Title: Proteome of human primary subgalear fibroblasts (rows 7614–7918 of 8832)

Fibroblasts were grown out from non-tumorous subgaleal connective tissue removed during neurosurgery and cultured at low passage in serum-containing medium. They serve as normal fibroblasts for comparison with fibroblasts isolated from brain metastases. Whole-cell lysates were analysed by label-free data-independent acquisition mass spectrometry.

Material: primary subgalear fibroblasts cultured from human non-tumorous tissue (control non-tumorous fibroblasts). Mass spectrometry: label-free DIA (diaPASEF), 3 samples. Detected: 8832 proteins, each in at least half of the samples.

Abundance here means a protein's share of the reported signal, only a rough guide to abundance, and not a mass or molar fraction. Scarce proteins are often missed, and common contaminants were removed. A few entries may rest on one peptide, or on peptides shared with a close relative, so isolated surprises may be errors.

FILIP1 (Filamin-A-interacting protein 1): 4.7 ppm; ACTR6 (Actin-related protein 6): 4.7 ppm; OSGEPL1 (tRNA N6-adenosine threonylcarbamoyltransferase, mitochondrial): 4.7 ppm; CCDC85B (Coiled-coil domain-containing protein 85B): 4.7 ppm; SYNDIG1 (Synapse differentiation-inducing gene protein 1): 4.7 ppm; KLF3 (Krueppel-like factor 3): 4.7 ppm; LRP4 (Low-density lipoprotein receptor-related protein 4): 4.7 ppm; TBC1D9 (TBC1 domain family member 9): 4.7 ppm; SEMA3D (Semaphorin-3D): 4.7 ppm; NACC2 (Nucleus accumbens-associated protein 2): 4.7 ppm; FPGS (Folylpolyglutamate synthase, mitochondrial): 4.7 ppm; ABCA13 (ATP-binding cassette sub-family A member 13): 4.7 ppm; RGS19 (Regulator of G-protein signaling 19): 4.7 ppm; PDCD7 (Programmed cell death protein 7): 4.7 ppm; HAUS8 (HAUS augmin-like complex subunit 8): 4.7 ppm; USP38 (Ubiquitin carboxyl-terminal hydrolase 38): 4.7 ppm.
BOK (Bcl-2-related ovarian killer protein): 4.7 ppm; TMT1B (Thiol S-methyltransferase TMT1B): 4.7 ppm; PABIR1 (PPP2R1A-PPP2R2A-interacting phosphatase regulator 1): 4.7 ppm; ZMYM4 (Zinc finger MYM-type protein 4): 4.7 ppm; PEX10 (Peroxisome biogenesis factor 10): 4.7 ppm; MLLT11 (Protein AF1q): 4.7 ppm; XIRP1 (Xin actin-binding repeat-containing protein 1): 4.7 ppm; GFOD2 (Glucose-fructose oxidoreductase domain-containing protein 2): 4.7 ppm; GAL3ST4 (Galactose-3-O-sulfotransferase 4): 4.7 ppm; ANGPTL4 (Angiopoietin-related protein 4): 4.7 ppm; MPP7 (MAGUK p55 subfamily member 7): 4.7 ppm; MMP24OS (Protein MMP24OS): 4.7 ppm; PIEZO2 (Piezo-type mechanosensitive ion channel component 2): 4.7 ppm; PHF20L1 (PHD finger protein 20-like protein 1): 4.7 ppm; NR1H2 (Oxysterols receptor LXR-beta): 4.7 ppm; TLE5 (TLE family member 5): 4.6 ppm.
LAMA3 (Laminin subunit alpha-3): 4.6 ppm; PPP1R16A (Protein phosphatase 1 regulatory subunit 16A): 4.6 ppm; EVPLL (Envoplakin-like protein): 4.6 ppm; MGP (Matrix Gla protein): 4.6 ppm; CERK (Ceramide kinase): 4.6 ppm; AOC1 (Diamine oxidase [copper-containing]): 4.6 ppm; RBL2 (Retinoblastoma-like protein 2): 4.6 ppm; TNNI3K (Serine/threonine-protein kinase TNNI3K): 4.6 ppm; NEK8 (Serine/threonine-protein kinase Nek8): 4.6 ppm; PRDM10 (PR domain zinc finger protein 10): 4.6 ppm; CASP9 (Caspase-9): 4.6 ppm; STK16 (Serine/threonine-protein kinase 16): 4.6 ppm; SRPX2 (Sushi repeat-containing protein SRPX2): 4.6 ppm; ZBTB4 (Zinc finger and BTB domain-containing protein 4): 4.6 ppm; SLC35A5 (UDP-sugar transporter protein SLC35A5): 4.6 ppm; SH3PXD2A (SH3 and PX domain-containing protein 2A): 4.6 ppm.
CCDC8 (Coiled-coil domain-containing protein 8): 4.6 ppm; KLHL24 (Kelch-like protein 24): 4.6 ppm; ZXDC (Zinc finger protein ZXDC): 4.5 ppm; CEP192 (Centrosomal protein of 192 kDa): 4.5 ppm; DUSP11 (RNA/RNP complex-1-interacting phosphatase): 4.5 ppm; MGAT5 (Alpha-1,6-mannosylglycoprotein 6-beta-N-acetylglucosaminyltransferase A): 4.5 ppm; HHIP (Hedgehog-interacting protein): 4.5 ppm; CTSO (Cathepsin O): 4.5 ppm; CFH (Complement factor H): 4.5 ppm; ZNF503 (Zinc finger protein 503): 4.5 ppm; CYB5R4 (Cytochrome b5 reductase 4): 4.5 ppm; EP300 (Histone acetyltransferase p300): 4.5 ppm; DSEL (Dermatan-sulfate epimerase-like protein): 4.5 ppm; VRK3 (Serine/threonine-protein kinase VRK3): 4.5 ppm; INO80E (INO80 complex subunit E): 4.5 ppm; NAPB (Beta-soluble NSF attachment protein): 4.5 ppm.
FUOM (Fucose mutarotase): 4.5 ppm; MAST3 (Microtubule-associated serine/threonine-protein kinase 3): 4.5 ppm; CYP4X1 (Cytochrome P450 4X1): 4.5 ppm; MMP11 (Stromelysin-3): 4.5 ppm; RNF130 (E3 ubiquitin-protein ligase RNF130): 4.5 ppm; CRCP (DNA-directed RNA polymerase III subunit RPC9): 4.5 ppm; KCTD20 (BTB/POZ domain-containing protein KCTD20): 4.5 ppm; LENG9 (Leukocyte receptor cluster member 9): 4.5 ppm; ZDHHC2 (Palmitoyltransferase ZDHHC2): 4.5 ppm; MIEF1 (Mitochondrial dynamics protein MIEF1): 4.5 ppm; MED8 (Mediator of RNA polymerase II transcription subunit 8): 4.5 ppm; POLD2 (DNA polymerase delta subunit 2): 4.5 ppm; SLC38A6 (Solute carrier family 38 member 6): 4.5 ppm; SLC22A23 (Solute carrier family 22 member 23): 4.5 ppm; FAM20C (Extracellular serine/threonine protein kinase FAM20C): 4.5 ppm; MFAP3 (Microfibril-associated glycoprotein 3): 4.5 ppm.
FHIT (Bis(5'-adenosyl)-triphosphatase): 4.4 ppm; SPOUT1 (28S rRNA (uridine-N(3))-methyltransferase): 4.4 ppm; MANBAL (Protein MANBAL): 4.4 ppm; CACTIN (Splicing factor Cactin): 4.4 ppm; FAM111A (Serine protease FAM111A): 4.4 ppm; KLHDC8B (Kelch domain-containing protein 8B): 4.4 ppm; RUSC1 (AP-4 complex accessory subunit RUSC1): 4.4 ppm; ARG1 (Arginase-1): 4.4 ppm; C9orf40 (Uncharacterized protein C9orf40): 4.4 ppm; DZIP3 (E3 ubiquitin-protein ligase DZIP3): 4.4 ppm; CSNK1G2 (Casein kinase I isoform gamma-2): 4.4 ppm; PEX13 (Peroxisomal membrane protein PEX13): 4.4 ppm; AGRN (Agrin): 4.4 ppm; SLC5A5 (Sodium/iodide cotransporter): 4.4 ppm; SLC4A4 (Electrogenic sodium bicarbonate cotransporter 1): 4.4 ppm; SORBS1 (Sorbin and SH3 domain-containing protein 1): 4.4 ppm.
SLC25A36 (Solute carrier family 25 member 36): 4.4 ppm; GPAM (Glycerol-3-phosphate acyltransferase 1, mitochondrial): 4.4 ppm; IL17RA (Interleukin-17 receptor A): 4.4 ppm; OSBPL6 (Oxysterol-binding protein-related protein 6): 4.4 ppm; BTBD8 (BTB/POZ domain-containing protein 8): 4.4 ppm; FAM117B (Protein FAM117B): 4.4 ppm; FIZ1 (Flt3-interacting zinc finger protein 1): 4.4 ppm; PLXDC1 (Plexin domain-containing protein 1): 4.4 ppm; SETD1B (Histone-lysine N-methyltransferase SETD1B): 4.4 ppm; FAM185A (Protein FAM185A): 4.4 ppm; KCNE4 (Potassium voltage-gated channel subfamily E member 4): 4.4 ppm; DMPK (Myotonin-protein kinase): 4.4 ppm; FKTN (Ribitol-5-phosphate transferase FKTN): 4.4 ppm; ANKRD40 (Ankyrin repeat domain-containing protein 40): 4.4 ppm; SENP7 (Sentrin-specific protease 7): 4.4 ppm; HEATR4 (HEAT repeat-containing protein 4): 4.4 ppm.
ENTPD7 (Ectonucleoside triphosphate diphosphohydrolase 7): 4.3 ppm; KDM5B (Lysine-specific demethylase 5B): 4.3 ppm; ADIPOR1 (Adiponectin receptor protein 1): 4.3 ppm; ABHD2 (Monoacylglycerol lipase ABHD2): 4.3 ppm; LIMK2 (LIM domain kinase 2): 4.3 ppm; DGCR2 (Integral membrane protein DGCR2/IDD): 4.3 ppm; LIG1 (DNA ligase 1): 4.3 ppm; LIPT1 (Lipoyl amidotransferase LIPT1, mitochondrial): 4.3 ppm; KLHL20 (Kelch-like protein 20): 4.3 ppm; C19orf53 (Leydig cell tumor 10 kDa protein homolog): 4.3 ppm; EYA3 (Protein phosphatase EYA3): 4.3 ppm; CHML (Rab proteins geranylgeranyltransferase component A 2): 4.3 ppm; ROR2 (Tyrosine-protein kinase transmembrane receptor ROR2): 4.3 ppm; GPSM2 (G-protein-signaling modulator 2): 4.3 ppm; INTS12 (Integrator complex subunit 12): 4.3 ppm; AP1AR (AP-1 complex-associated regulatory protein): 4.3 ppm.
MED21 (Mediator of RNA polymerase II transcription subunit 21): 4.3 ppm; ZNF362 (Zinc finger protein 362): 4.3 ppm; ERRFI1 (ERBB receptor feedback inhibitor 1): 4.3 ppm; TADA2B (Transcriptional adapter 2-beta): 4.3 ppm; CDK17 (Cyclin-dependent kinase 17): 4.3 ppm; LAGE3 (EKC/KEOPS complex subunit LAGE3): 4.3 ppm; TNIP3 (TNFAIP3-interacting protein 3): 4.3 ppm; FRMD4A (FERM domain-containing protein 4A): 4.3 ppm; ZNF532 (Zinc finger protein 532): 4.3 ppm; KCNQ5 (Potassium voltage-gated channel subfamily KQT member 5): 4.3 ppm; SMPD2 (Sphingomyelin phosphodiesterase 2): 4.3 ppm; TRPC4AP (Short transient receptor potential channel 4-associated protein): 4.3 ppm; DHX33 (ATP-dependent RNA helicase DHX33): 4.3 ppm; JUNB (Transcription factor JunB): 4.3 ppm; CNKSR2 (Connector enhancer of kinase suppressor of ras 2): 4.3 ppm; CYB561A3 (Lysosomal membrane ascorbate-dependent ferrireductase CYB561A3): 4.3 ppm.
CEBPD (CCAAT/enhancer-binding protein delta): 4.3 ppm; GSTCD (Glutathione S-transferase C-terminal domain-containing protein): 4.2 ppm; TOP2A (DNA topoisomerase 2-alpha): 4.2 ppm; ABI3 (ABI gene family member 3): 4.2 ppm; PITPNM2 (Membrane-associated phosphatidylinositol transfer protein 2): 4.2 ppm; SPTA1 (Spectrin alpha chain, erythrocytic 1): 4.2 ppm; PLAU (Urokinase-type plasminogen activator): 4.2 ppm; PDE3A (cGMP-inhibited 3',5'-cyclic phosphodiesterase 3A): 4.2 ppm; PWWP3A (PWWP domain-containing DNA repair factor 3A): 4.2 ppm; TRNAU1AP (tRNA selenocysteine 1-associated protein 1): 4.2 ppm; PRR5 (Proline-rich protein 5): 4.2 ppm; B3GNT9 (UDP-GlcNAc:betaGal beta-1,3-N-acetylglucosaminyltransferase 9): 4.2 ppm; MAPK12 (Mitogen-activated protein kinase 12): 4.2 ppm; KRT18 (Keratin, type I cytoskeletal 18): 4.2 ppm; ZNF143 (Zinc finger protein 143): 4.2 ppm; TMEM186 (Transmembrane protein 186): 4.2 ppm.
SPINDOC (Spindlin interactor and repressor of chromatin-binding protein): 4.2 ppm; FBN2 (Fibrillin-2): 4.2 ppm; MICU3 (Calcium uptake protein 3, mitochondrial): 4.2 ppm; DCBLD1 (Discoidin, CUB and LCCL domain-containing protein 1): 4.2 ppm; TMEM39A (Transmembrane protein 39A): 4.2 ppm; ANKRD16 (Ankyrin repeat domain-containing protein 16): 4.2 ppm; DOP1A (Protein DOP1A): 4.2 ppm; UNC119 (Protein unc-119 homolog A): 4.1 ppm; HAUS3 (HAUS augmin-like complex subunit 3): 4.1 ppm; ZNF281 (Zinc finger protein 281): 4.1 ppm; TMEM30B (Cell cycle control protein 50B): 4.1 ppm; RANGRF (Ran guanine nucleotide release factor): 4.1 ppm; KIAA0319L (Dyslexia-associated protein KIAA0319-like protein): 4.1 ppm; USP6NL (USP6 N-terminal-like protein): 4.1 ppm; EDEM1 (ER degradation-enhancing alpha-mannosidase-like protein 1): 4.1 ppm; CHRM2 (Muscarinic acetylcholine receptor M2): 4.1 ppm.
GBP4 (Guanylate-binding protein 4): 4.1 ppm; NCOA6 (Nuclear receptor coactivator 6): 4.1 ppm; KBTBD7 (Kelch repeat and BTB domain-containing protein 7): 4.1 ppm; PUS3 (tRNA pseudouridine(38/39) synthase): 4.1 ppm; MGARP (Protein MGARP): 4.1 ppm; PRKCH (Protein kinase C eta type): 4.1 ppm; RIOX2 (Ribosomal oxygenase 2): 4.1 ppm; NDUFA4L2 (NADH dehydrogenase [ubiquinone] 1 alpha subcomplex subunit 4-like 2): 4.1 ppm; LCP1 (Plastin-2): 4.1 ppm; SAYSD1 (SAYSvFN domain-containing protein 1): 4.1 ppm; ARHGEF16 (Rho guanine nucleotide exchange factor 16): 4.1 ppm; ING4 (Inhibitor of growth protein 4): 4.1 ppm; MARCHF6 (E3 ubiquitin-protein ligase MARCHF6): 4.1 ppm; PSTPIP2 (Proline-serine-threonine phosphatase-interacting protein 2): 4.1 ppm; COL8A1 (Collagen alpha-1(VIII) chain): 4.1 ppm; EDRF1 (Erythroid differentiation-related factor 1): 4.1 ppm.
ADAMTS7 (A disintegrin and metalloproteinase with thrombospondin motifs 7): 4.1 ppm; MBIP (MAP3K12-binding inhibitory protein 1): 4.1 ppm; SLC40A1 (Ferroportin): 4.1 ppm; COQ7 (NADPH-dependent 3-demethoxyubiquinone 3-hydroxylase, mitochondrial): 4 ppm; KLHL36 (Kelch-like protein 36): 4 ppm; GLI2 (Zinc finger protein GLI2): 4 ppm; PFKFB3 (6-phosphofructo-2-kinase/fructose-2,6-bisphosphatase 3): 4 ppm; MED25 (Mediator of RNA polymerase II transcription subunit 25): 4 ppm; ALKBH1 (Nucleic acid dioxygenase ALKBH1): 4 ppm; FAM107B (Protein FAM107B): 4 ppm; EED (Polycomb protein EED): 4 ppm; TUBE1 (Tubulin epsilon chain): 4 ppm; CFAP45 (Cilia- and flagella-associated protein 45): 4 ppm; FRAS1 (Extracellular matrix organizing protein FRAS1): 4 ppm; PIGQ (Phosphatidylinositol N-acetylglucosaminyltransferase subunit Q): 4 ppm; TENM3 (Teneurin-3): 4 ppm.
TLE3 (Transducin-like enhancer protein 3): 4 ppm; PTS (6-pyruvoyl tetrahydrobiopterin synthase): 4 ppm; CDK19 (Cyclin-dependent kinase 19): 4 ppm; RFTN2 (Raftlin-2): 4 ppm; PTCD2 (Pentatricopeptide repeat-containing protein 2, mitochondrial): 4 ppm; GALNT17 (Polypeptide N-acetylgalactosaminyltransferase 17): 4 ppm; PIK3CD (Phosphatidylinositol 4,5-bisphosphate 3-kinase catalytic subunit delta isoform): 4 ppm; NSUN6 (tRNA (cytosine(72)-C(5))-methyltransferase NSUN6): 4 ppm; DCAF5 (DDB1- and CUL4-associated factor 5): 3.9 ppm; MFSD6 (Major facilitator superfamily domain-containing protein 6): 3.9 ppm; BCL2L12 (Bcl-2-like protein 12): 3.9 ppm; METTL25 (Probable methyltransferase-like protein 25): 3.9 ppm; MTMR11 (Myotubularin-related protein 11): 3.9 ppm; INPP5B (Type II inositol 1,4,5-trisphosphate 5-phosphatase): 3.9 ppm; SP2 (Transcription factor Sp2): 3.9 ppm; CYP27C1 (Cytochrome P450 27C1): 3.9 ppm.
ATF7IP (Activating transcription factor 7-interacting protein 1): 3.9 ppm; RC3H1 (Roquin-1): 3.9 ppm; HLA-F (HLA class I histocompatibility antigen, alpha chain F): 3.9 ppm; LATS1 (Serine/threonine-protein kinase LATS1): 3.9 ppm; POLL (DNA polymerase lambda): 3.9 ppm; CUSTOS (Protein CUSTOS): 3.9 ppm; BRMS1L (Breast cancer metastasis-suppressor 1-like protein): 3.9 ppm; ZNF511 (Zinc finger protein 511): 3.9 ppm; CHSY3 (Chondroitin sulfate synthase 3): 3.9 ppm; TMEM223 (Transmembrane protein 223): 3.9 ppm; TFDP1 (Transcription factor Dp-1): 3.9 ppm; KAT8 (Histone acetyltransferase KAT8): 3.9 ppm; MAF1 (Repressor of RNA polymerase III transcription MAF1 homolog): 3.9 ppm; EPHB2 (Ephrin type-B receptor 2): 3.9 ppm; LTBR (Tumor necrosis factor receptor superfamily member 3): 3.9 ppm; ICE2 (Little elongation complex subunit 2): 3.9 ppm.
OSR1 (Protein odd-skipped-related 1): 3.9 ppm; ZCRB1 (Zinc finger CCHC-type and RNA-binding motif-containing protein 1): 3.9 ppm; ZNF24 (Zinc finger protein 24): 3.9 ppm; GTDC1 (tRNA-queuosine alpha-mannosyltransferase): 3.9 ppm; MTRF1L (Peptide chain release factor 1-like, mitochondrial): 3.9 ppm; PTOV1 (Prostate tumor-overexpressed gene 1 protein): 3.9 ppm; SGF29 (SAGA-associated factor 29): 3.9 ppm; IL1R1 (Interleukin-1 receptor type 1): 3.9 ppm; KLHL12 (Kelch-like protein 12): 3.9 ppm; UPP1 (Uridine phosphorylase 1): 3.9 ppm; KBTBD6 (Kelch repeat and BTB domain-containing protein 6): 3.9 ppm; TRIM37 (E3 ubiquitin-protein ligase TRIM37): 3.9 ppm; ACTR5 (Actin-related protein 5): 3.9 ppm; WNT2 (Protein Wnt-2): 3.9 ppm; FGF1 (Fibroblast growth factor 1): 3.9 ppm; TBC1D12 (TBC1 domain family member 12): 3.8 ppm.
IFI30 (Gamma-interferon-inducible lysosomal thiol reductase): 3.8 ppm; CPT1C (Palmitoyl thioesterase CPT1C): 3.8 ppm; HSBP1 (Heat shock factor-binding protein 1): 3.8 ppm; VPS72 (Vacuolar protein sorting-associated protein 72 homolog): 3.8 ppm; MICA (MHC class I polypeptide-related sequence A): 3.8 ppm; ZDHHC6 (Palmitoyltransferase ZDHHC6): 3.8 ppm; CENPV (Centromere protein V): 3.8 ppm; ZFP64 (Zinc finger protein 64): 3.8 ppm; CWF19L2 (CWF19-like protein 2): 3.8 ppm; MNT (Max-binding protein MNT): 3.8 ppm; DDR1 (Epithelial discoidin domain-containing receptor 1): 3.8 ppm; KAT5 (Histone acetyltransferase KAT5): 3.8 ppm; FBXO21 (F-box only protein 21): 3.8 ppm; IRS1 (Insulin receptor substrate 1): 3.8 ppm; BOC (Brother of CDO): 3.8 ppm; TMEM233 (Transmembrane protein 233): 3.8 ppm.
SH3BGRL2 (SH3 domain-binding glutamic acid-rich-like protein 2): 3.8 ppm; WRN (Bifunctional 3'-5' exonuclease/ATP-dependent helicase WRN): 3.8 ppm; NAB1 (NGFI-A-binding protein 1): 3.8 ppm; MAFG (Transcription factor MafG): 3.8 ppm; LRIG1 (Leucine-rich repeats and immunoglobulin-like domains protein 1): 3.8 ppm; SIMC1 (SUMO-interacting motif-containing protein 1): 3.8 ppm; DHRS13 (Dehydrogenase/reductase SDR family member 13): 3.8 ppm; ZMYM3 (Zinc finger MYM-type protein 3): 3.8 ppm; PACC1 (Proton-activated chloride channel): 3.8 ppm; MRPS16 (Small ribosomal subunit protein bS16m): 3.8 ppm; APBA3 (Amyloid-beta A4 precursor protein-binding family A member 3): 3.8 ppm; MRS2 (Magnesium transporter MRS2 homolog, mitochondrial): 3.8 ppm; COA1 (Cytochrome c oxidase assembly factor 1 homolog): 3.8 ppm; USP22 (Ubiquitin carboxyl-terminal hydrolase 22): 3.8 ppm; PRIMPOL (DNA-directed primase/polymerase protein): 3.8 ppm; ACTR8 (Actin-related protein 8): 3.8 ppm.
KAT7 (Histone acetyltransferase KAT7): 3.8 ppm; STARD4 (StAR-related lipid transfer protein 4): 3.8 ppm; ADCY5 (Adenylate cyclase type 5): 3.8 ppm; DYNLT2B (Dynein light chain Tctex-type protein 2B): 3.8 ppm; KLHDC3 (Kelch domain-containing protein 3): 3.7 ppm; JMJD7 (Bifunctional peptidase and (3S)-lysyl hydroxylase JMJD7): 3.7 ppm; DOCK2 (Dedicator of cytokinesis protein 2): 3.7 ppm; MAP3K5 (Mitogen-activated protein kinase kinase kinase 5): 3.7 ppm; CARNMT1 (Carnosine N-methyltransferase): 3.7 ppm; FZR1 (Fizzy-related protein homolog): 3.7 ppm; FBXL12 (F-box/LRR-repeat protein 12): 3.7 ppm; CCDC28A (Coiled-coil domain-containing protein 28A): 3.7 ppm; PCOLCE2 (Procollagen C-endopeptidase enhancer 2): 3.7 ppm; RBM43 (RNA-binding protein 43): 3.7 ppm; CYP7B1 (Cytochrome P450 7B1): 3.7 ppm; DMWD (Dystrophia myotonica WD repeat-containing protein): 3.7 ppm.
IFT46 (Intraflagellar transport protein 46 homolog): 3.7 ppm.